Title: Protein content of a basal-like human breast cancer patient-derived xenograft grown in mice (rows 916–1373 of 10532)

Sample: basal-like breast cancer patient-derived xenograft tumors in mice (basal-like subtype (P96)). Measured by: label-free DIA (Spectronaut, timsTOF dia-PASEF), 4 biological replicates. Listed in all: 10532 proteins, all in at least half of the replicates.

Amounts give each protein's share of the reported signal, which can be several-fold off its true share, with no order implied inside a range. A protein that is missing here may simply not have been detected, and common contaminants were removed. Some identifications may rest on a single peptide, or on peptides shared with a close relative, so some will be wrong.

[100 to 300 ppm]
Gene name	Name	Matched species
ABHD14B	Putative protein-lysine deacylase ABHD14B	Homo sapiens
Acaa1b	3-ketoacyl-CoA thiolase B, peroxisomal	Mus musculus
ACIN1	Apoptotic chromatin condensation inducer in the nucleus	Homo sapiens
ACO1	Cytoplasmic aconitate hydratase	Homo sapiens
ACOT7	Cytosolic acyl coenzyme A thioester hydrolase	Homo sapiens
ACOX1	Peroxisomal acyl-coenzyme A oxidase 1	Homo sapiens
ACSL3	Fatty acid CoA ligase Acsl3	Homo sapiens
ACTL6A	Actin-like protein 6A	Homo sapiens
Actr1b	Beta-centractin	Mus musculus
ADK	Adenosine kinase	Homo sapiens
ADPRS	ADP-ribosylhydrolase ARH3	Homo sapiens
AFG3L2	Mitochondrial inner membrane m-AAA protease component AFG3L2	Homo sapiens
AGRN	Agrin	Homo sapiens
AIP	AH receptor-interacting protein	Homo sapiens
ALCAM	CD166 antigen	Homo sapiens
Aldh6a1	Methylmalonate-semialdehyde/malonate-semialdehyde dehydrogenase [acylating], mitochondrial	Mus musculus
ALDH6A1	Methylmalonate-semialdehyde/malonate-semialdehyde dehydrogenase [acylating], mitochondrial	Homo sapiens
ANXA11	Annexin A11	Homo sapiens
Anxa2	Annexin A2	Mus musculus
Anxa3	Annexin A3	Mus musculus
AP1G1	AP-1 complex subunit gamma-1	Homo sapiens
AP1M1	AP-1 complex subunit mu-1	Homo sapiens
AP2A2	AP-2 complex subunit alpha-2	Homo sapiens
Apcs	Serum amyloid P-component	Mus musculus
Apmap	Adipocyte plasma membrane-associated protein	Mus musculus
APMAP	Adipocyte plasma membrane-associated protein	Homo sapiens
Apoa2	Apolipoprotein A-II	Mus musculus
Apoe	Apolipoprotein E	Mus musculus
Apoh	Beta-2-glycoprotein 1	Mus musculus
ARFGAP2	ADP-ribosylation factor GTPase-activating protein 2	Homo sapiens
ARHGDIB	Rho GDP-dissociation inhibitor 2	Homo sapiens
ARL1	ADP-ribosylation factor-like protein 1	Homo sapiens
ARL3	ADP-ribosylation factor-like protein 3	Homo sapiens
ARPC5	Actin-related protein 2/3 complex subunit 5	Homo sapiens
Arpc5l	Actin-related protein 2/3 complex subunit 5-like protein	Mus musculus
Aspn	Asporin	Mus musculus
ATL2	Atlastin-2	Homo sapiens
Atp5me	ATP synthase F(0) complex subunit e, mitochondrial	Mus musculus
Atp6v1a	V-type proton ATPase catalytic subunit A	Mus musculus
ATP6V1A	V-type proton ATPase catalytic subunit A	Homo sapiens
ATP6V1C1	V-type proton ATPase subunit C 1	Homo sapiens
ATXN10	Ataxin-10	Homo sapiens
ATXN2L	Ataxin-2-like protein	Homo sapiens
BACC1	BPTF-associated chromatin complex component 1	Homo sapiens
BAG6	Large proline-rich protein BAG6	Homo sapiens
BAIAP2	BAR/IMD domain-containing adapter protein 2	Homo sapiens
Bcap31	B-cell receptor-associated protein 31	Mus musculus
BCKDHA	2-oxoisovalerate dehydrogenase subunit alpha, mitochondrial	Homo sapiens
BID	BH3-interacting domain death agonist	Homo sapiens
BLM	RecQ-like DNA helicase BLM	Homo sapiens
BLMH	Bleomycin hydrolase	Homo sapiens
BROX	BRO1 domain-containing protein BROX	Homo sapiens
BTF3	Transcription factor BTF3	Homo sapiens
BZW2	eIF5-mimic protein 1	Homo sapiens
C11orf54	Ester hydrolase C11orf54	Homo sapiens
C1orf198	Uncharacterized protein C1orf198	Homo sapiens
C4b	Complement C4-B	Mus musculus
Ca1	Carbonic anhydrase 1	Mus musculus
Ca2	Carbonic anhydrase 2	Mus musculus
Calr	Calreticulin	Mus musculus
Capg	Macrophage-capping protein	Mus musculus
Capn1	Calpain-1 catalytic subunit	Mus musculus
CARM1	Histone-arginine methyltransferase CARM1	Homo sapiens
Cbr1	Carbonyl reductase [NADPH] 1	Mus musculus
CD2AP	CD2-associated protein	Homo sapiens
Cdkn1b	Cyclin-dependent kinase inhibitor 1B	Mus musculus
CDKN2A	Cyclin-dependent kinase inhibitor 2A	Homo sapiens
CERS2	Ceramide synthase 2	Homo sapiens
Cfb	Complement factor B	Mus musculus
CHCHD2	Coiled-coil-helix-coiled-coil-helix domain-containing protein 2	Homo sapiens
CHCHD3	MICOS complex subunit MIC19	Homo sapiens
CHI3L1	Chitinase-3-like protein 1	Homo sapiens
CKAP5	Cytoskeleton-associated protein 5	Homo sapiens
CKB	Creatine kinase B-type	Homo sapiens
CKMT2	Creatine kinase S-type, mitochondrial	Homo sapiens
CLDN3	Claudin-3	Homo sapiens
CLU	Clusterin	Homo sapiens
CMAS	N-acylneuraminate cytidylyltransferase	Homo sapiens
CMBL	Carboxymethylenebutenolidase homolog	Homo sapiens
COL16A1	Collagen alpha-1(XVI) chain	Homo sapiens
Col1a1	Collagen alpha-1(I) chain	Mus musculus
Col6a1	Collagen alpha-1(VI) chain	Mus musculus
COLGALT1	Procollagen galactosyltransferase 1	Homo sapiens
COPE	Coatomer subunit epsilon	Homo sapiens
CORO1C	Coronin-1C	Homo sapiens
Cotl1	Coactosin-like protein	Mus musculus
COX6C	Cytochrome c oxidase subunit 6C	Homo sapiens
CPSF6	Cleavage and polyadenylation specificity factor subunit 6	Homo sapiens
CPSF7	Cleavage and polyadenylation specificity factor subunit 7	Homo sapiens
CRK	Adapter molecule crk	Homo sapiens
CRKL	Crk-like protein	Homo sapiens
CRYZ	Quinone oxidoreductase	Homo sapiens
Csde1	Cold shock domain-containing protein E1	Mus musculus
CSTF2	Cleavage stimulation factor subunit 2	Homo sapiens
CSTF3	Cleavage stimulation factor subunit 3	Homo sapiens
CTNNBL1	Beta-catenin-like protein 1	Homo sapiens
CTPS2	CTP synthase 2	Homo sapiens
Ctsd	Cathepsin D	Mus musculus
CTSZ	Cathepsin Z	Homo sapiens
CUL2	Cullin-2	Homo sapiens
CYB5B	Cytochrome b5 type B	Homo sapiens
Cyb5r3	NADH-cytochrome b5 reductase 3	Mus musculus
CYB5R3	NADH-cytochrome b5 reductase 3	Homo sapiens
CYFIP1	Cytoplasmic FMR1-interacting protein 1	Homo sapiens
DARS2	Aspartate--tRNA ligase, mitochondrial	Homo sapiens
DCAF8	DDB1- and CUL4-associated factor 8	Homo sapiens
Dcn	Decorin	Mus musculus
Dctn2	Dynactin subunit 2	Mus musculus
DCTPP1	dCTP pyrophosphatase 1	Homo sapiens
DDX19A	ATP-dependent RNA helicase DDX19A	Homo sapiens
DDX46	Probable ATP-dependent RNA helicase DDX46	Homo sapiens
DECR2	Peroxisomal 2,4-dienoyl-CoA reductase [(3E)-enoyl-CoA-producing]	Homo sapiens
Des	Desmin	Mus musculus
DHCR7	7-dehydrocholesterol reductase	Homo sapiens
DHTKD1	2-oxoadipate dehydrogenase complex component E1	Homo sapiens
DHX8	ATP-dependent RNA helicase DHX8	Homo sapiens
DIAPH2	Protein diaphanous homolog 2	Homo sapiens
Dlat	Dihydrolipoyllysine-residue acetyltransferase component of pyruvate dehydrogenase complex, mitochondrial	Mus musculus
DNAJA1	DnaJ homolog subfamily A member 1	Homo sapiens
DNAJB11	DnaJ homolog subfamily B member 11	Homo sapiens
DNAJB6	DnaJ homolog subfamily B member 6	Homo sapiens
DNM2	Dynamin-2	Homo sapiens
DPP3	Dipeptidyl peptidase 3	Homo sapiens
Dpysl3	Dihydropyrimidinase-related protein 3	Mus musculus
DUSP23	Dual specificity protein phosphatase 23	Homo sapiens
DYNC1I2	Cytoplasmic dynein 1 intermediate chain 2	Homo sapiens
DYNC1LI2	Cytoplasmic dynein 1 light intermediate chain 2	Homo sapiens
ECHDC3	Enoyl-CoA hydratase domain-containing protein 3, mitochondrial	Homo sapiens
Echs1	Enoyl-CoA hydratase, mitochondrial	Mus musculus
ECPAS	Proteasome adapter and scaffold protein ECM29	Homo sapiens
Eef2	Elongation factor 2	Mus musculus
EHD1	EH domain-containing protein 1	Homo sapiens
EIF2A	Eukaryotic translation initiation factor 2A	Homo sapiens
EIF3D	Eukaryotic translation initiation factor 3 subunit D	Homo sapiens
EIF3H	Eukaryotic translation initiation factor 3 subunit H	Homo sapiens
EIF3J	Eukaryotic translation initiation factor 3 subunit J	Homo sapiens
EIF3L	Eukaryotic translation initiation factor 3 subunit L	Homo sapiens
EIF3M	Eukaryotic translation initiation factor 3 subunit M	Homo sapiens
EIF4B	Eukaryotic translation initiation factor 4B	Homo sapiens
EIF4E	Eukaryotic translation initiation factor 4E	Homo sapiens
EIF4G2	Eukaryotic translation initiation factor 4 gamma 2	Homo sapiens
ENAH	Protein enabled homolog	Homo sapiens
ENO2	Gamma-enolase	Homo sapiens
Epcam	Epithelial cell adhesion molecule	Mus musculus
EPHX1	Epoxide hydrolase 1	Homo sapiens
EPS8L2	Epidermal growth factor receptor kinase substrate 8-like protein 2	Homo sapiens
ESD	S-formylglutathione hydrolase	Homo sapiens
ESRP1	Epithelial splicing regulatory protein 1	Homo sapiens
ESYT2	Extended synaptotagmin-2	Homo sapiens
ETHE1	Persulfide dioxygenase ETHE1, mitochondrial	Homo sapiens
F11R	Junctional adhesion molecule A	Homo sapiens
F13a1	Coagulation factor XIII A chain	Mus musculus
FAH	Fumarylacetoacetase	Homo sapiens
FAM118B	Protein FAM118B	Homo sapiens
FAM210B	Protein FAM210B, mitochondrial	Homo sapiens
FAM98A	Protein FAM98A	Homo sapiens
FDFT1	Squalene synthase	Homo sapiens
FEN1	Flap endonuclease 1	Homo sapiens
FKBP9	Peptidyl-prolyl cis-trans isomerase FKBP9	Homo sapiens
Flna	Filamin-A	Mus musculus
FMOD	Fibromodulin	Homo sapiens
FSCN1	Fascin	Homo sapiens
FXR2	RNA-binding protein FXR2	Homo sapiens
G3BP1	Ras GTPase-activating protein-binding protein 1	Homo sapiens
G6PD	Glucose-6-phosphate 1-dehydrogenase	Homo sapiens
GALK1	Galactokinase	Homo sapiens
GATD3	Glutamine amidotransferase-like class 1 domain-containing protein 3, mitochondrial	Homo sapiens
GBA1	Lysosomal acid glucosylceramidase	Homo sapiens
GCA	Grancalcin	Homo sapiens
GDI1	Rab GDP dissociation inhibitor alpha	Homo sapiens
GEMIN5	Gem-associated protein 5	Homo sapiens
GET4	Golgi to ER traffic protein 4 homolog	Homo sapiens
GLUD1	Glutamate dehydrogenase 1, mitochondrial	Homo sapiens
GLUL	Glutamine synthetase	Homo sapiens
GMDS	GDP-mannose 4,6 dehydratase	Homo sapiens
GMFB	Glia maturation factor beta	Homo sapiens
GNAI3	Guanine nucleotide-binding protein G(i) subunit alpha-3	Homo sapiens
GNPNAT1	Glucosamine 6-phosphate N-acetyltransferase	Homo sapiens
GOT1	Aspartate aminotransferase, cytoplasmic	Homo sapiens
GPATCH2	G patch domain-containing protein 2	Homo sapiens
GPSM1	G-protein-signaling modulator 1	Homo sapiens
Gpx1	Glutathione peroxidase 1	Mus musculus
Gpx3	Glutathione peroxidase 3	Mus musculus
GRSF1	G-rich sequence factor 1	Homo sapiens
GSS	Glutathione synthetase	Homo sapiens
GYG1	Glycogenin-1	Homo sapiens
H1-10	Histone H1.10	Homo sapiens
HACD3	Very-long-chain (3R)-3-hydroxyacyl-CoA dehydratase 3	Homo sapiens
HARS1	Histidine--tRNA ligase, cytoplasmic	Homo sapiens
HDLBP	Vigilin	Homo sapiens
HEATR1	HEAT repeat-containing protein 1	Homo sapiens
HGH1	Protein HGH1 homolog	Homo sapiens
HINT1	Adenosine 5'-monophosphoramidase HINT1	Homo sapiens
HK1	Hexokinase-1	Homo sapiens
Hk2	Hexokinase-2	Mus musculus
HM13	Signal peptide peptidase	Homo sapiens
Hmgb3	High mobility group protein B3	Mus musculus
HMOX2	Heme oxygenase 2	Homo sapiens
HNRNPH2	Heterogeneous nuclear ribonucleoprotein H2	Homo sapiens
HNRNPUL1	Heterogeneous nuclear ribonucleoprotein U-like protein 1	Homo sapiens
HPX	Hemopexin	Homo sapiens
Hrg	Histidine-rich glycoprotein	Mus musculus
HSPA14	Heat shock 70 kDa protein 14	Homo sapiens
Hspg2	Basement membrane-specific heparan sulfate proteoglycan core protein	Mus musculus
IAH1	Isoamyl acetate-hydrolyzing esterase 1 homolog	Homo sapiens
IDE	Insulin-degrading enzyme	Homo sapiens
ILK	Scaffold protein ILK	Homo sapiens
ISOC1	Isochorismatase domain-containing protein 1	Homo sapiens
ITGB1	Integrin beta-1	Homo sapiens
ITPA	Inosine triphosphate pyrophosphatase	Homo sapiens
KIF3A	Kinesin-like protein KIF3A	Homo sapiens
KPNA2	Importin subunit alpha-1	Homo sapiens
KPNA3	Importin subunit alpha-4	Homo sapiens
KTN1	Kinectin	Homo sapiens
LAMP2	Lysosome-associated membrane glycoprotein 2	Homo sapiens
LAMTOR3	Ragulator complex protein LAMTOR3	Homo sapiens
LAP3	Cytosol aminopeptidase	Homo sapiens
LIG3	DNA ligase 3	Homo sapiens
Lrrc47	Leucine-rich repeat-containing protein 47	Mus musculus
LRRC47	Leucine-rich repeat-containing protein 47	Homo sapiens
LSM1	U6 snRNA-associated Sm-like protein LSm1	Homo sapiens
LSS	Lanosterol synthase	Homo sapiens
LZIC	Protein LZIC	Homo sapiens
MAGOHB	Protein mago nashi homolog 2	Homo sapiens
MAOB	Amine oxidase [flavin-containing] B	Homo sapiens
MAP7D1	MAP7 domain-containing protein 1	Homo sapiens
MAPK1	Mitogen-activated protein kinase 1	Homo sapiens
MAPRE2	Microtubule-associated protein RP/EB family member 2	Homo sapiens
MAT2B	Methionine adenosyltransferase 2 subunit beta	Homo sapiens
MCTS1	Malignant T-cell-amplified sequence 1	Homo sapiens
MEAK7	MTOR-associated protein MEAK7	Homo sapiens
MGP	Matrix Gla protein	Homo sapiens
MLEC	Malectin	Homo sapiens
MRE11	Double-strand break repair protein MRE11	Homo sapiens
MRPL1	Large ribosomal subunit protein uL1m	Homo sapiens
MRPL41	Large ribosomal subunit protein mL41	Homo sapiens
MRPS22	Small ribosomal subunit protein mS22	Homo sapiens
MRPS23	Small ribosomal subunit protein mS23	Homo sapiens
MRPS25	Small ribosomal subunit protein mS25	Homo sapiens
MSH6	DNA mismatch repair protein Msh6	Homo sapiens
MTA2	Metastasis-associated protein MTA2	Homo sapiens
MTCH2	Mitochondrial carrier homolog 2	Homo sapiens
MTPN	Myotrophin	Homo sapiens
MYBBP1A	Myb-binding protein 1A	Homo sapiens
MYDGF	Myeloid-derived growth factor	Homo sapiens
MYH13	Myosin-13	Homo sapiens
Myo1c	Unconventional myosin-Ic	Mus musculus
MYO1C	Unconventional myosin-Ic	Homo sapiens
MYO5B	Unconventional myosin-Vb	Homo sapiens
NAE1	NEDD8-activating enzyme E1 regulatory subunit	Homo sapiens
NAMPT	Nicotinamide phosphoribosyltransferase	Homo sapiens
NAPA	Alpha-soluble NSF attachment protein	Homo sapiens
Nasp	Nuclear autoantigenic sperm protein	Mus musculus
Ndrg1	Protein NDRG1	Mus musculus
NDUFA12	NADH dehydrogenase [ubiquinone] 1 alpha subcomplex subunit 12	Homo sapiens
NDUFA4	Cytochrome c oxidase subunit NDUFA4	Homo sapiens
Ndufa8	NADH dehydrogenase [ubiquinone] 1 alpha subcomplex subunit 8	Mus musculus
Ndufab1	Acyl carrier protein, mitochondrial	Mus musculus
NDUFB10	NADH dehydrogenase [ubiquinone] 1 beta subcomplex subunit 10	Homo sapiens
NDUFB4	NADH dehydrogenase [ubiquinone] 1 beta subcomplex subunit 4	Homo sapiens
NDUFS2	NADH dehydrogenase [ubiquinone] iron-sulfur protein 2, mitochondrial	Homo sapiens
NDUFS4	NADH dehydrogenase [ubiquinone] iron-sulfur protein 4, mitochondrial	Homo sapiens
NDUFS7	NADH dehydrogenase [ubiquinone] iron-sulfur protein 7, mitochondrial	Homo sapiens
NDUFV1	NADH dehydrogenase [ubiquinone] flavoprotein 1, mitochondrial	Homo sapiens
NFIB	Nuclear factor 1 B-type	Homo sapiens
Nid1	Nidogen-1	Mus musculus
NIT2	Omega-amidase NIT2	Homo sapiens
NME3	Nucleoside diphosphate kinase 3	Homo sapiens
NME4	Nucleoside diphosphate kinase, mitochondrial	Homo sapiens
NMT1	Glycylpeptide N-tetradecanoyltransferase 1	Homo sapiens
NOP56	Nucleolar protein 56	Homo sapiens
NOP58	Nucleolar protein 58	Homo sapiens
NRBP1	Nuclear receptor-binding protein	Homo sapiens
NTPCR	Cancer-related nucleoside-triphosphatase	Homo sapiens
Nucb1	Nucleobindin-1	Mus musculus
NUDT3	Diphosphoinositol polyphosphate phosphohydrolase 1	Homo sapiens
NUP155	Nuclear pore complex protein Nup155	Homo sapiens
NUP62	Nuclear pore glycoprotein p62	Homo sapiens
NUP93	Nuclear pore complex protein Nup93	Homo sapiens
NUP98	Nuclear pore complex protein Nup98-Nup96	Homo sapiens
NXF1	Nuclear RNA export factor 1	Homo sapiens
OGDH	2-oxoglutarate dehydrogenase complex component E1	Homo sapiens
OPLAH	5-oxoprolinase	Homo sapiens
P4hb	Protein disulfide-isomerase	Mus musculus
PACSIN3	Protein kinase C and casein kinase substrate in neurons protein 3	Homo sapiens
PAIP1	Polyadenylate-binding protein-interacting protein 1	Homo sapiens
PALLD	Palladin	Homo sapiens
PBDC1	Protein PBDC1	Homo sapiens
Pbp2	Phosphatidylethanolamine-binding protein 2	Mus musculus
PCK2	Phosphoenolpyruvate carboxykinase [GTP], mitochondrial	Homo sapiens
PCYOX1	Prenylcysteine oxidase 1	Homo sapiens
Pdcd5	Programmed cell death protein 5	Mus musculus
PDCD6IP	Programmed cell death 6-interacting protein	Homo sapiens
Pdia6	Protein disulfide-isomerase A6	Mus musculus
Pdlim1	PDZ and LIM domain protein 1	Mus musculus
PDLIM5	PDZ and LIM domain protein 5	Homo sapiens
PDXDC1	Pyridoxal-dependent decarboxylase domain-containing protein 1	Homo sapiens
Pdxk	Pyridoxal kinase	Mus musculus
PDXK	Pyridoxal kinase	Homo sapiens
PEA15	Astrocytic phosphoprotein PEA-15	Homo sapiens
PELP1	Proline-, glutamic acid- and leucine-rich protein 1	Homo sapiens
PFAS	Phosphoribosylformylglycinamidine synthase	Homo sapiens
PFKFB2	6-phosphofructo-2-kinase/fructose-2,6-bisphosphatase 2	Homo sapiens
PFN2	Profilin-2	Homo sapiens
Pgam2	Phosphoglycerate mutase 2	Mus musculus
PGLS	6-phosphogluconolactonase	Homo sapiens
PGM3	Phosphoacetylglucosamine mutase	Homo sapiens
PICALM	Phosphatidylinositol-binding clathrin assembly protein	Homo sapiens
PIN4	Peptidyl-prolyl cis-trans isomerase NIMA-interacting 4	Homo sapiens
PITPNA	Phosphatidylinositol transfer protein alpha isoform	Homo sapiens
PITRM1	Presequence protease, mitochondrial	Homo sapiens
PLAA	Phospholipase A-2-activating protein	Homo sapiens
Plec	Plectin	Mus musculus
PLEKHA6	Pleckstrin homology domain-containing family A member 6	Homo sapiens
Plg	Plasminogen	Mus musculus
PLOD3	Multifunctional procollagen lysine hydroxylase and glycosyltransferase LH3	Homo sapiens
PNN	Pinin	Homo sapiens
PNPT1	Polyribonucleotide nucleotidyltransferase 1, mitochondrial	Homo sapiens
POR	NADPH--cytochrome P450 reductase	Homo sapiens
Ppib	Peptidyl-prolyl cis-trans isomerase B	Mus musculus
PPM1A	Protein phosphatase 1A	Homo sapiens
PPME1	Protein phosphatase methylesterase 1	Homo sapiens
PPP1R1B	Protein phosphatase 1 regulatory subunit 1B	Homo sapiens
PPP2R5A	Serine/threonine-protein phosphatase 2A 56 kDa regulatory subunit alpha isoform	Homo sapiens
PPP2R5D	Serine/threonine-protein phosphatase 2A 56 kDa regulatory subunit delta isoform	Homo sapiens
Prdx1	Peroxiredoxin-1	Mus musculus
Prdx5	Peroxiredoxin-5, mitochondrial	Mus musculus
PRMT5	Protein arginine N-methyltransferase 5	Homo sapiens
PRPF40A	Pre-mRNA-processing factor 40 homolog A	Homo sapiens
PRPF8	Pre-mRNA-processing-splicing factor 8	Homo sapiens
PRRC1	Protein PRRC1	Homo sapiens
PSIP1	PC4 and SFRS1-interacting protein	Homo sapiens
PSMB7	Proteasome subunit beta type-7	Homo sapiens
PSMD10	26S proteasome non-ATPase regulatory subunit 10	Homo sapiens
PSMD4	26S proteasome non-ATPase regulatory subunit 4	Homo sapiens
PSMG1	Proteasome assembly chaperone 1	Homo sapiens
Ptbp1	Polypyrimidine tract-binding protein 1	Mus musculus
PTGR1	Prostaglandin reductase 1	Homo sapiens
PURB	Transcriptional regulator protein Pur-beta	Homo sapiens
PYCARD	Apoptosis-associated speck-like protein containing a CARD	Homo sapiens
PYCR1	Pyrroline-5-carboxylate reductase 1, mitochondrial	Homo sapiens
Pycr1	Pyrroline-5-carboxylate reductase 1, mitochondrial	Mus musculus
PYCR2	Pyrroline-5-carboxylate reductase 2	Homo sapiens
QARS1	Glutamine--tRNA ligase	Homo sapiens
RAB5A	Ras-related protein Rab-5A	Homo sapiens
RAB5C	Ras-related protein Rab-5C	Homo sapiens
Rala	Ras-related protein Ral-A	Mus musculus
RANBP1	Ran-specific GTPase-activating protein	Homo sapiens
RANBP2	E3 SUMO-protein ligase RanBP2	Homo sapiens
RAP1GDS1	Rap1 GTPase-GDP dissociation stimulator 1	Homo sapiens
RBM12	RNA-binding protein 12	Homo sapiens
RCSD1	CapZ-interacting protein	Homo sapiens
REEP5	Receptor expression-enhancing protein 5	Homo sapiens
RHEB	GTP-binding protein Rheb	Homo sapiens
RIC8A	Chaperone Ric-8A	Homo sapiens
RNASET2	Ribonuclease T2	Homo sapiens
RPL26L1	Ribosomal protein uL24-like	Homo sapiens
Rps5	Small ribosomal subunit protein uS7	Mus musculus
RRM1	Ribonucleoside-diphosphate reductase large subunit	Homo sapiens
RSL1D1	Ribosomal L1 domain-containing protein 1	Homo sapiens
S100a11	Protein S100-A11	Mus musculus
S100a6	Protein S100-A6	Mus musculus
S100A9	Protein S100-A9	Homo sapiens
SAP18	Histone deacetylase complex subunit SAP18	Homo sapiens
SARNP	SAP domain-containing ribonucleoprotein	Homo sapiens
Sarnp	SAP domain-containing ribonucleoprotein	Mus musculus
SCAMP3	Secretory carrier-associated membrane protein 3	Homo sapiens
SCARB2	Lysosome membrane protein 2	Homo sapiens
SCFD1	Sec1 family domain-containing protein 1	Homo sapiens
SCPEP1	Retinoid-inducible serine carboxypeptidase	Homo sapiens
SCRIB	Protein scribble homolog	Homo sapiens
SEC23A	Protein transport protein Sec23A	Homo sapiens
SEC24B	Protein transport protein Sec24B	Homo sapiens
SEC63	Translocation protein SEC63 homolog	Homo sapiens
SEPTIN10	Septin-10	Homo sapiens
Septin6	Septin-6	Mus musculus
SEPTIN9	Septin-9	Homo sapiens
Serpine1	Plasminogen activator inhibitor 1	Mus musculus
SF3A3	Splicing factor 3A subunit 3	Homo sapiens
SFRP1	Secreted frizzled-related protein 1	Homo sapiens
SFXN1	Sideroflexin-1	Homo sapiens
SHTN1	Shootin-1	Homo sapiens
SLC1A5	Neutral amino acid transporter B(0)	Homo sapiens
SLC25A13	Electrogenic aspartate/glutamate antiporter SLC25A13, mitochondrial	Homo sapiens
SLC25A3	Solute carrier family 25 member 3	Homo sapiens
SLC2A1	Solute carrier family 2, facilitated glucose transporter member 1	Homo sapiens
SLC3A2	Amino acid transporter heavy chain SLC3A2	Homo sapiens
SMARCC1	SWI/SNF complex subunit SMARCC1	Homo sapiens
Sncg	Gamma-synuclein	Mus musculus
SNRNP200	U5 small nuclear ribonucleoprotein 200 kDa helicase	Homo sapiens
SNRNP70	U1 small nuclear ribonucleoprotein 70 kDa	Homo sapiens
Snrpa	U1 small nuclear ribonucleoprotein A	Mus musculus
SOD2	Superoxide dismutase [Mn], mitochondrial	Homo sapiens
SON	Protein SON	Homo sapiens
Sorbs2	Sorbin and SH3 domain-containing protein 2	Mus musculus
SPCS2	Signal peptidase complex subunit 2	Homo sapiens
SQOR	Sulfide:quinone oxidoreductase, mitochondrial	Homo sapiens
SRP68	Signal recognition particle subunit SRP68	Homo sapiens
SRP72	Signal recognition particle subunit SRP72	Homo sapiens
SRPRA	Signal recognition particle receptor subunit alpha	Homo sapiens
SRPRB	Signal recognition particle receptor subunit beta	Homo sapiens
SRRT	Serrate RNA effector molecule homolog	Homo sapiens
SRSF6	Serine/arginine-rich splicing factor 6	Homo sapiens
STAU1	Double-stranded RNA-binding protein Staufen homolog 1	Homo sapiens
SVIL	Supervillin	Homo sapiens
TACSTD2	Tumor-associated calcium signal transducer 2	Homo sapiens
Tbca	Tubulin-specific chaperone A	Mus musculus
TBL2	Transducin beta-like protein 2	Homo sapiens
TCEA1	Transcription elongation factor A protein 1	Homo sapiens
TCERG1	Transcription elongation regulator 1	Homo sapiens
TFRC	Transferrin receptor protein 1	Homo sapiens
Thrap3	Thyroid hormone receptor-associated protein 3	Mus musculus
THRAP3	Thyroid hormone receptor-associated protein 3	Homo sapiens
THUMPD1	THUMP domain-containing protein 1	Homo sapiens
TIMM44	Mitochondrial import inner membrane translocase subunit TIM44	Homo sapiens
TIMM8A	Mitochondrial import inner membrane translocase subunit Tim8 A	Homo sapiens
Tkt	Transketolase	Mus musculus
TLN1	Talin-1	Homo sapiens
Tmed4	Transmembrane emp24 domain-containing protein 4	Mus musculus
TMED5	Transmembrane emp24 domain-containing protein 5	Homo sapiens
TMEM263	Transmembrane protein 263	Homo sapiens
TMEM33	Transmembrane protein 33	Homo sapiens
TMEM70	Transmembrane protein 70, mitochondrial	Homo sapiens
TMPO	Lamina-associated polypeptide 2, isoform alpha	Homo sapiens
TMT1A	Thiol S-methyltransferase TMT1A	Homo sapiens
TMX1	Thioredoxin-related transmembrane protein 1	Homo sapiens
TMX4	Thioredoxin-related transmembrane protein 4	Homo sapiens
TOMM70	Mitochondrial import receptor subunit TOM70	Homo sapiens
TPD52L1	Tumor protein D53	Homo sapiens
TPP1	Tripeptidyl-peptidase 1	Homo sapiens
TPT1	Translationally-controlled tumor protein	Homo sapiens
TRA2A	Transformer-2 protein homolog alpha	Homo sapiens
Trap1	Heat shock protein 75 kDa, mitochondrial	Mus musculus
TRMT10C	tRNA methyltransferase 10 homolog C	Homo sapiens
TSN	Translin	Homo sapiens
TTC38	Tetratricopeptide repeat protein 38	Homo sapiens
UBA2	SUMO-activating enzyme subunit 2	Homo sapiens
UBA6	Ubiquitin-like modifier-activating enzyme 6	Homo sapiens
UBQLN4	Ubiquilin-4	Homo sapiens
UBR5	E3 ubiquitin-protein ligase UBR5	Homo sapiens
UFC1	Ubiquitin-fold modifier-conjugating enzyme 1	Homo sapiens
UFD1	Ubiquitin recognition factor in ER-associated degradation protein 1	Homo sapiens
UGDH	UDP-glucose 6-dehydrogenase	Homo sapiens
UMPS	Uridine 5'-monophosphate synthase	Homo sapiens
UPF1	Regulator of nonsense transcripts 1	Homo sapiens
UQCRFS1	Cytochrome b-c1 complex subunit Rieske, mitochondrial	Homo sapiens
USP10	Ubiquitin carboxyl-terminal hydrolase 10	Homo sapiens
USP9X	Ubiquitin carboxyl-terminal hydrolase 9X	Homo sapiens
WARS1	Tryptophan--tRNA ligase, cytoplasmic	Homo sapiens
Wdr1	WD repeat-containing protein 1	Mus musculus
WDR43	WD repeat-containing protein 43	Homo sapiens
WDR77	Methylosome protein WDR77	Homo sapiens
Xrcc6	X-ray repair cross-complementing protein 6	Mus musculus
XRN2	5'-3' exoribonuclease 2	Homo sapiens
Xrn2	5'-3' exoribonuclease 2	Mus musculus
YARS1	Tyrosine--tRNA ligase, cytoplasmic	Homo sapiens
ZNRD2	Protein ZNRD2	Homo sapiens
ZNRF2	E3 ubiquitin-protein ligase ZNRF2	Homo sapiens